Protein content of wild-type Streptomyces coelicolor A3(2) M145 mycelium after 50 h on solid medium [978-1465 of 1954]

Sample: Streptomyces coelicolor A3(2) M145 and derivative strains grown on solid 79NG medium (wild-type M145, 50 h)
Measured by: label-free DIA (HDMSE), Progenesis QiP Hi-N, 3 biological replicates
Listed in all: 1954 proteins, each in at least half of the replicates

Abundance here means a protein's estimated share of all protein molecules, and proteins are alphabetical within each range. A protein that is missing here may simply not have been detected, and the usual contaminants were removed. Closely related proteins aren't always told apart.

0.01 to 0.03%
acpP, Acyl carrier protein
add1, Adenosine deaminase 1
afsQ2, Signal transduction histidine-protein kinase AfsQ2
arcA, Arginine deiminase
aroA2, 3-phosphoshikimate 1-carboxyvinyltransferase 2
aroK, Shikimate kinase
aroQ, 3-dehydroquinate dehydratase
arsC, SCO2206 protein ( arsCprotein_ SC3H12.14 protein_ SC10B7.01 protein )
atrC, ATP-binding protein
bfr, Bacterioferritin
carA, Carbamoyl phosphate synthase small chain
clpX, ATP-dependent Clp protease ATP-binding subunit ClpX
cmk, Cytidylate kinase
cobD, Cobalamin biosynthesis protein CobD
csd, Probable cysteine desulfurase
cseB, Transcriptional regulatory protein CseB
cspB, Cold shock protein B
ctaC, Probable cytochrome c oxidase subunit 2
cvnA13, Sensor histidine kinase
cvnB12, Roadblock/LAMTOR2 domain-containing protein
cvnB4, Roadblock/LAMTOR2 domain-containing protein
cvnD12, Conserved ATP/GTP-binding protein
cya, Adenylate cyclase
cysA, Sulfurtransferase
dapE, Succinyl-diaminopimelate desuccinylase
def4, Peptide deformylase 4
der, GTPase Der
disA, DNA integrity scanning protein DisA
dldh2, D-lactate dehydrogenase
dxs1, 1-deoxy-D-xylulose-5-phosphate synthase 1
ecaD1, Oxidoreductase
f40, Cold shock protein
fabG2, 3-oxoacyl-[acyl-carrier protein] reductase
fabG3, 3-oxoacyl-[acyl-carrier protein] reductase
fadH, 2_4-dienoyl-CoA reductase
folE, GTP cyclohydrolase 1
gap2, Glyceraldehyde-3-phosphate dehydrogenase
glgA, Glycosyl transferase
glmM, Phosphoglucosamine mutase
gluC, Glutamate permease
gluD, Glutamate permease
gpsA, Glycerol-3-phosphate dehydrogenase [NAD(P)+]
greA, Transcription elongation factor GreA
gylR, Glycerol operon regulatory protein
hemA, Glutamyl-tRNA reductase
hemB, Delta-aminolevulinic acid dehydratase
hisF, Imidazole glycerol phosphate synthase subunit HisF
hisN, Histidinol-phosphatase
hrcA, Heat-inducible transcription repressor HrcA
hrdB, RNA polymerase principal sigma factor HrdB
hutI, Imidazolonepropionase
icmB, Isobutiryl CoA mutase_ small subunit
ilvD, Dihydroxy-acid dehydratase
ispG1, 4-hydroxy-3-methylbut-2-en-1-yl diphosphate synthase (flavodoxin) 1
lexA, LexA repressor
lipA, Lipoyl synthase
lipB, Octanoyltransferase
manB, Phosphomannomutase
map, Methionine aminopeptidase
minD1, Septum site-determining protein
mreB, Cell shape-determining protein MreB
mshB, 1D-myo-inositol 2-acetamido-2-deoxy-alpha-D-glucopyranoside deacetylase
mshD, Mycothiol acetyltransferase
murB, UDP-N-acetylenolpyruvoylglucosamine reductase
murC, UDP-N-acetylmuramate--L-alanine ligase
murD, UDP-N-acetylmuramoylalanine--D-glutamate ligase
murF, UDP-N-acetylmuramoyl-tripeptide--D-alanyl-D-alanine ligase
murT, Lipid II isoglutaminyl synthase (glutamine-hydrolyzing) subunit MurT
nadA, Quinolinate synthase
nadC, nicotinate-nucleotide diphosphorylase (carboxylating)
nagA, Beta-N-acetylglucosaminidase (Putative secreted protein)
nagB, Glucosamine-6-phosphate deaminase
nagD, N-acetylglucosamine-6-phosphate deacetylase
nagE2, PTS system N-acetylglucosamine-specific EIIC component
nuoD2, NADH-quinone oxidoreductase subunit D 2
nuoH, NADH-quinone oxidoreductase subunit H
nuoI1, NADH-quinone oxidoreductase subunit I 1
nuoJ, NADH-quinone oxidoreductase subunit J
nuoL, NADH-quinone oxidoreductase subunit L
nusB, Transcription antitermination protein NusB
orn, Oligoribonuclease
paaA, Phenylacetic acid degradation protein PaaA
paaI, Phenylacetic acid degradation protein PaaI
panB, 3-methyl-2-oxobutanoate hydroxymethyltransferase
pcaF, Beta-ketoadipyl-CoA thiolase
pglY, ATPase PglY
pglZ, Alkaline phosphatase-like protein PglZ
pkaH, non-specific serine/threonine protein kinase
ptsH, Phosphocarrier protein HPr
pyrC, Dihydroorotase
pyrR, Bifunctional protein PyrR
rbsA2, Ribose import ATP-binding protein RbsA 2
rbsK, Ribokinase
rex, Redox-sensing transcriptional repressor Rex
rimP, Ribosome maturation factor RimP
rnc, Ribonuclease 3
rnhA, Ribonuclease HI
rplR, Large ribosomal subunit protein uL18
rplW, 50S ribosomal protein L23
rplX, Large ribosomal subunit protein uL24
rpmD, Large ribosomal subunit protein uL30
rpsS, Small ribosomal subunit protein uS19
rsfS, Ribosomal silencing factor RsfS
SC9H11.12c, Calcineurin-like phosphoesterase domain-containing protein
SCE20.35, Lipoprotein
SCO0256, diacetyl reductase [(S)-acetoin forming]
SCO0269, Lantibiotic dehydratase
SCO0277, Peptidase E
SCO0384, Membrane protein
SCO0400, Epimerase
SCO0582, Transcriptional regulator
SCO0583, Cytochrome P450
SCO0592, FAD-binding PCMH-type domain-containing protein
SCO0603, Amino transferase
SCO0682, Secreted protein
SCO0685, Roadblock/LC7 domain-containing protein
SCO0730, Pyridoxamine 5'-phosphate oxidase putative domain-containing protein
SCO0769, Oxidoreductase
SCO0774, Cytochrome P450
SCO0922, succinate dehydrogenase
SCO0923, Reductase flavoprotein subunit
SCO0937, UspA domain-containing protein
SCO0992, Cysteine synthase
SCO1022, MOSC domain-containing protein
SCO1024, AAA family ATPase
SCO1026, Transcriptional regulatory protein
SCO1039, ROK family regulatory protein
SCO1113, Glycosyl hydrolase
SCO1152, Helicase
SCO1153, Acyl-CoA thioesterase II
SCO1162, Methyltransferase
SCO1192, DUF779 domain-containing protein
SCO1197, Acyl-CoA dehydrogenase
SCO1210, Transcriptional regulatory protein
SCO1337, Oxidoreductase
SCO1366, Transcription regulator PadR N-terminal domain-containing protein
SCO1374, Secreted protein
SCO1382, BFN domain-containing protein
SCO1410, GntR-family transcriptional regulator
SCO1423, Glycosyl transferase
SCO1455, Hydrolase
SCO1463, Transcriptional regulator
SCO1506, Conserved ATP/GTP binding protein
SCO1510, Peptidyl-prolyl cis-trans isomerase
SCO1524, Membrane protein
SCO1530, HIT domain-containing protein
SCO1543, Membrane protein
SCO1544, Thioredoxin domain-containing protein
SCO1556, Acetyltransferase
SCO1569, Oxidoreductase
SCO1601, DUF1844 domain-containing protein
SCO1609, Alanine racemase N-terminal domain-containing protein
SCO1622, 5'-3' exonuclease
SCO1636, WYL domain-containing protein
SCO1637, WYL domain-containing protein
SCO1647, Proteasome accessory factor PafA2
SCO1652, Zinc metalloprotease
SCO1661, Glycerol-3-phosphate dehydrogenase
SCO1662, PAC2 family protein
SCO1665, DUF3090 domain-containing protein
SCO1678, Transcriptional regulator
SCO1747, DUF1684 domain-containing protein
SCO1768, Pseudouridine synthase
SCO1777, Glycoside hydrolase family 15 protein
SCO1782, Membrane protein
SCO1792, Putative 3-methyladenine DNA glycosylase
SCO1801, Two component response regulator
SCO1834, Asp23/Gls24 family envelope stress response protein
SCO1838, Enoyl-CoA hydratase/isomerase
SCO1841, VOC domain-containing protein
SCO1873, Acetyltransferase
SCO1894, Hypothetical alanine-rich protein
SCO1895, Probable 5-dehydro-4-deoxyglucarate dehydratase 1
SCO1909, ABM domain-containing protein
SCO1917, HTH tetR-type domain-containing protein
SCO1920, NIF system FeS cluster assembly NifU N-terminal domain-containing protein
SCO1957, Fructokinase
SCO1975, Uridine kinase
SCO1993, Methyltransferase type 11 domain-containing protein
SCO2021, DUF541 domain-containing protein
SCO2049, Uncharacterized protein SCO2049
SCO2057, Lon N-terminal domain-containing protein
SCO2068, Secreted alkaline phosphatase
SCO2069, Dienelactone hydrolase domain-containing protein
SCO2098, Methyltransferase
SCO2105, Transcriptional regulatory protein
SCO2120, Two-component system regulator
SCO2125, Endonuclease/exonuclease/phosphatase domain-containing protein
SCO2138, Uncharacterized protein
SCO2157, Aminotransferase
SCO2214, Reductase
SCO2219, Tetratrico peptide repeat group 5 domain-containing protein
SCO2224, Uncharacterized protein
SCO2262, Oxidoreductase
SCO2280, TetR-family transcriptional regulator
SCO2285, Oxidoreductase
SCO2299, Bifunctional protein (Ribonuclease H/phosphoglycerate mutase)
SCO2321, Secreted protein
SCO2349, PhoD-like phosphatase metallophosphatase domain-containing protein
SCO2380, Beta-lactamase-related domain-containing protein
SCO2406, Sugar transport permease
SCO2438, Secreted protein
SCO2440, Transcriptional regulator
SCO2462, Sugar kinase
SCO2516, Secreted protein
SCO2517, Two-component system response regulator
SCO2532, PhoH-like protein
SCO2538, Cytidine deaminase
SCO2546, Adenine deaminase
SCO2553, Oxidoreductase
SCO2557, DUF3097 domain-containing protein
SCO2561, Long-chain fatty-acid CoA ligase
SCO2564, DNA-binding protein
SCO2594, Exopolysaccharide phosphotransferase SCO2594
SCO2600, DUF2344 domain-containing protein
SCO2616, Membrane protein
SCO2625, Uncharacterized N-acetyltransferase SCO2625
SCO2641, Resistance protein
SCO2655, HNH nuclease domain-containing protein
SCO2661, Sugar hydrolase
SCO2667, PPM-type phosphatase domain-containing protein
SCO2669, FHA domain-containing protein
SCO2671, Globin
SCO2695, Sulfatase-modifying factor enzyme domain-containing protein
SCO2696, 2-hydroxyacid-family dehydrogenase
SCO2754, Xylose isomerase-like TIM barrel domain-containing protein
SCO2768, Uncharacterized protein
SCO2769, Acetolactate synthase
SCO2787, DUF4429 domain-containing protein
SCO2822, Decarboxylase
SCO2825, Amidase
SCO2827, DUF3830 family protein
SCO2831, Probable amino acid ABC transporter protein_ ATP-binding component
SCO2838, Glucanase
SCO2847, Oxidoreductase
SCO2849, Luciferase-like domain-containing protein
SCO2855, SEC-C domain-containing protein
SCO2901, Thioredoxin domain-containing protein
SCO2903, Secreted protein
SCO2913, MPN domain-containing protein
SCO2915, DUF2017 domain-containing protein
SCO2917, Nicotinate phosphoribosyltransferase
SCO2925, Oxidoreductase subunit
SCO2942, Oxidoreductase
SCO2943, Sugar hydrolase
SCO2946, Sugar transporter sugar-binding protein
SCO2947, DUF3039 domain-containing protein
SCO2960, Integral membrane protein
SCO3001, Uncharacterized protein
SCO3018, Regulatory protein
SCO3055, VOC domain-containing protein
SCO3075, Transcriptional regulator
SCO3091, Cyclopropane-fatty-acyl-phospholipid synthase
SCO3115, SUKH-4 family immunity protein
SCO3116, Knr4/Smi1-like domain-containing protein
SCO3133, MarR-family regulator
SCO3144, Two-component system response regulator
SCO3151, TatD family hydrolase
SCO3165, YbaK/aminoacyl-tRNA synthetase-associated domain-containing protein
SCO3187, Putative regulatory protein FmdB Zinc ribbon domain-containing protein
SCO3218, MbtH-like domain-containing protein
SCO3244, Secreted protein
SCO3261, ATP-binding protein
SCO3274, PIN domain-containing protein
SCO3286, Secreted protein
SCO3290, CD-NTase-associated protein 12/Pycsar effector protein TIR domain-containing protein
SCO3326, Epimerase
SCO3342, Glycine-rich secreted protein
SCO3389, Two component system response regulator
SCO3395, Secreted protein
SCO3433, Clp R domain-containing protein
SCO3474, Sugar kinase
SCO3475, Isomerase
SCO3546, Small secreted protein
SCO3572, Hydrolase
SCO3578, Ion-transporting ATPase
SCO3581, GatB/YqeY domain-containing protein
SCO3638, Two-component system regulator
SCO3658, Aspartate aminotransferase
SCO3667, Secreted solute-binding protein
SCO3677, Purine phosphoribosyltransferase
SCO3727, Stress response protein
SCO3776, Membrane protein
SCO3799, SseB protein N-terminal domain-containing protein
SCO3840, J domain-containing protein
SCO3843, FHA domain-containing protein
SCO3846, FtsW/RodA/SpoVE family cell cycle protein
SCO3857, Regulatory protein
SCO3862, Membrane protein
SCO3877, 6-phosphogluconate dehydrogenase
SCO3887, Partitioning or sporulation protein
SCO3896, RNA nucleotidyltransferase
SCO3914, Transcriptional regulator
SCO3929, Tetratricopeptide repeat protein
SCO3950, Hydrolase
SCO3957, Possible integral membrane protein
SCO3977, Protease (Putative secreted protein)
SCO4009, Bifunctional protein (Histidine kinase and regulator)
SCO4070, N_N-dimethylformamidase beta subunit-like C-terminal domain-containing protein
SCO4114, Sporulation associated protein
SCO4127, ATP/GTP-binding protein
SCO4136, Metal-sensitive transcriptional regulator
SCO4176, HTH cro/C1-type domain-containing protein
SCO4213, Restriction endonuclease type IV Mrr domain-containing protein
SCO4244, Baseplate protein J-like domain-containing protein
SCO4251, Secreted protein
SCO4258, Hydrolytic protein
SCO4280, Reductase
SCO4283, Sugar kinase
SCO4301, DNA-binding protein
SCO4313, Regulatory protein
SCO4328, Lipoprotein
SCO4332, Integral membrane ATPase
SCO4336, MarR-family protein
SCO4352, Oxidoreductase
SCO4388, citrate synthase (unknown stereospecificity)
SCO4397, ABC transport system ATP-binding protein
SCO4402, Uncharacterized protein
SCO4439, serine-type D-Ala-D-Ala carboxypeptidase
SCO4474, Integral membrane protein
SCO4496, Acetyltransferase
SCO4545, Transposase (putative) YhgA-like domain-containing protein
SCO4584, Membrane protein
SCO4594, Oxidoreductase
SCO4636, UPF0336 protein SCO4636
SCO4637, MaoC-like domain-containing protein
SCO4672, Secreted protein
SCO4692, Uncharacterized protein
SCO4754, Transcriptional regulator
SCO4758, Methyltransferase domain-containing protein
SCO4764, Dehydrogenase
SCO4774, Glycerol phosphate dehydrogenase
SCO4776, Serine/threonine protein kinase
SCO4871, TetR-family transcriptional regulator
SCO4886, Sugar ABC transporter ATP-binding protein
SCO4903, Membrane protein
SCO4913, Aldehyde dehydrogenase
SCO4915, Integral membrane protein
SCO4920, DeoR-family transcriptional regulator
SCO4934, Lipoprotein
SCO4963, ABC transporter ATP-binding protein
SCO4988, Carbohydrate kinase
SCO4989, IclR-family transcriptional regulatory protein
SCO4994, Uncharacterized protein
SCO5024, Oxidoreductase
SCO5028, ATP-binding protein
SCO5064, Bifunctional protein
SCO5090, Actinorhodin polyketide synthase bifunctional cyclase/dehydratase
SCO5097, Short-chain oxidoreductase
SCO5100, GntR-family regulatory protein
SCO5122, Peptidase
SCO5125, HTH cro/C1-type domain-containing protein
SCO5164, NYN domain-containing protein
SCO5166, Helicase
SCO5169, ATP-binding protein
SCO5170, TetR-family transcriptional regulator
SCO5186, NAD(+) diphosphatase
SCO5192, ABC1 atypical kinase-like domain-containing protein
SCO5200, Membrane protein
SCO5203, Uncharacterized protein
SCO5214, Abasic site processing protein
SCO5237, Oxidoreductase
SCO5241, DAGKc domain-containing protein
SCO5249, Nucleotide-binding protein
SCO5261, Malate oxidoreductase
SCO5268, Trypsin-co-occurring domain-containing protein
SCO5329, DUF262 domain-containing protein
SCO5331, DNA methylase
SCO5332, Restriction endonuclease type IV Mrr domain-containing protein
SCO5395, ABC transporter ATP-binding subunit
SCO5406, AIM24 family protein
SCO5430, Extracellular solute-binding lipoprotein
SCO5466, Hydrolase
SCO5476, Oligopeptide transport integral membrane protein
SCO5492, Oxidoreductase
SCO5500, Membrane protein
SCO5510, Dehydrogenase
SCO5519, proline dehydrogenase
SCO5549, Hydrolase
SCO5567, DNA methylase
SCO5574, HTH hxlR-type domain-containing protein
SCO5607, Transcriptional regulator
SCO5646, Solute binding lipoprotein
SCO5651, Rossmann fold nucleotide-binding protein
SCO5661, GP-PDE domain-containing protein
SCO5671, Oxidoreductase
SCO5677, ATP/GTP binding protein
SCO5711, Riboflavin biosynthesis protein
SCO5749, Two-component regulator
SCO5755, HTH cro/C1-type domain-containing protein
SCO5766, DUF3046 domain-containing protein
SCO5798, Secreted protein
SCO5854, thiosulfate sulfurtransferase
SCO5864, DUF4193 domain-containing protein
SCO5875, Trk system potassium uptake protein TrkA
SCO5901, Uncharacterized RNA methyltransferase SCO5901
SCO5917, HTH merR-type domain-containing protein
SCO5948, Oxidoreductase
SCO5952, Membrane protein
SCO6003, DNA-binding protein
SCO6019, Uncharacterized protein
SCO6026, 3-hydroxyacyl-CoA dehydrogenase
SCO6027, Acetyl-coa acetyltransferase (Thiolase)
SCO6028, Ribonuclease
SCO6046, aminoacyl-tRNA hydrolase
SCO6061, peptide-methionine (R)-S-oxide reductase
SCO6065, Secreted substrate-binding protein
SCO6090, Antibiotic resistance macrolide glycosyltransferase
SCO6163, Sensor kinase
SCO6165, DksA C4-type domain-containing protein
SCO6197, Secreted protein
SCO6201, Glyoxylate carboligase
SCO6206, Putative hydroxypyruvate isomerase
SCO6207, Thiamine-binding protein domain-containing protein
SCO6211, Uricase
SCO6218, Phosphatase
SCO6224, Secreted protein
SCO6254, Two-component system response regulator
SCO6294, GntR-family regulatory protein
SCO6340, Metallo-beta-lactamase domain-containing protein
SCO6407, Glutathione hydrolase proenzyme
SCO6412, Aminotransferase
SCO6414, CN hydrolase domain-containing protein
SCO6416, Oxidoreductase
SCO6423, Lipoate-protein ligase
SCO6457, Beta-galactosidase
SCO6466, Transferase
SCO6469, Acyl-CoA dehydrogenase
SCO6471, Citratelyase
SCO6478, RidA family protein
SCO6484, PAS domain-containing protein
SCO6487, Aminoacylase
SCO6517, UvrA-like protein
SCO6607, SAM-dependent methyltransferase
SCO6625, DUF1801 domain-containing protein
SCO6644, Solute-binding lipoprotein
SCO6658, 6-phosphogluconate dehydrogenase
SCO6754, Glycerol dehydrogenase
SCO6756, Glycosyltransferase
SCO6762, Phytoene dehydrogenase
SCO6763, Polyprenyl synthatase
SCO6770, DNA-binding protein
SCO6906, DUF4935 domain-containing protein
SCO6960, DUF4916 domain-containing protein
SCO6966, Lipase
SCO6976, 5-deoxy-glucuronate isomerase
SCO6981, Probable ABC transport protein_ ATP-binding component
SCO6984, Oxidoreductase
SCO6988, Oxidoreductase
SCO7073, DhaK domain-containing protein
SCO7123, Dihydrolipoamide acetyltransferase component of pyruvate dehydrogenase complex
SCO7193, Dyp-type peroxidase
SCO7205, Hydrolase
SCO7292, Threonine dehydratase
SCO7293, AIM24 family protein
SCO7304, FAD-dependent oxidoreductase 2 FAD binding domain-containing protein
SCO7321, PPM-type phosphatase domain-containing protein
SCO7352, Membrane protein
SCO7360, YrdC-like domain-containing protein
SCO7366, Maleylpyruvate isomerase family mycothiol-dependent enzyme
SCO7399, Possible binding-protein-dependent transport lipoprotein
SCO7418, Cytochrome P450-family protein
SCO7436, Probable aldehyde dehydrogenase
SCO7536, Integral membrane protein
SCO7606, Amino acid binding protein
SCO7647, Calcium binding protein
SCO7699, Nucleotide-binding protein
SCO7730, N-acetyltransferase domain-containing protein
sdaA, L-serine dehydratase
secY, Protein translocase subunit SecY
sigR, ECF RNA polymerase sigma factor SigR
sodF1, Superoxide dismutase [Fe-Zn] 1
sodF2, Superoxide dismutase
tcmA, Tetracenomycin C efflux protein
tdh, L-threonine 3-dehydrogenase
thiD, Hydroxymethylpyrimidine/phosphomethylpyrimidine kinase
thiE, Thiamine-phosphate synthase
thiL, Thiamine-monophosphate kinase
thyX, Flavin-dependent thymidylate synthase
trkA, Trk system potassium uptake protein TrkA
trpB, Tryptophan synthase beta chain
trpC2, Indole-3-glycerol phosphate synthase 2
trxC, Putative thioredoxin 2
ung2, Uracil-DNA glycosylase 2
uppS1, Isoprenyl transferase 1
uvrB, UvrABC system protein B
whiA, Probable cell division protein WhiA
xylB, Xylulose kinase